== Plaur, Urokinase plasminogen activator surface receptor, Rattus norvegicus ==

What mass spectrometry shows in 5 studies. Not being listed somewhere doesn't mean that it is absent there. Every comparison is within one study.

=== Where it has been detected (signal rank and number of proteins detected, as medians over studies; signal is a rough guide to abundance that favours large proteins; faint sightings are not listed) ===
* NR8383 cells — no. 660 of 1300 (1 study)

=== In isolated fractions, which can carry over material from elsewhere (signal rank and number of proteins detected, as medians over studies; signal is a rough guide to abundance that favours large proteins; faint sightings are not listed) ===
* L6 myoblasts, membranes — no. 1200 of 6200 (1 study)

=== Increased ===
* angiotumoroid (tumor cells plus microvascular fragments) vs microvascular fragment spheroid [angiotumoroids of primary rat breast tumor cells co-cultured with adipose-derived microvascular fragments in low-attachment culture vs spheroids of rat adipose-derived microvascular fragments grown in low-attachment culture]: 2.2x (n=4)
* 3 h after oleic acid vs before treatment [lung tissue of rats]: 3x (n=3)
* 6 h after oleic acid vs before treatment [lung tissue of rats]: 3.8x (n=3)
* 3D spheroid culture vs 2D monolayer culture [primary cells from DMBA-induced mammary tumours of female Wistar rats, expanded in culture]: 1.8x (n=5)

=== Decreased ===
* 1 day of differentiation vs undifferentiated myoblasts [membrane-enriched fraction of rat L6 myoblast cell line differentiated into myotubes]: 1.8x (n=3)
* 3 days of differentiation vs undifferentiated myoblasts [membrane-enriched fraction of rat L6 myoblast cell line differentiated into myotubes]: 2.6x (n=3)
* 7-day myotubes vs undifferentiated myoblasts [membrane-enriched fraction of rat L6 myoblast cell line differentiated into myotubes]: 4.8x (n=3)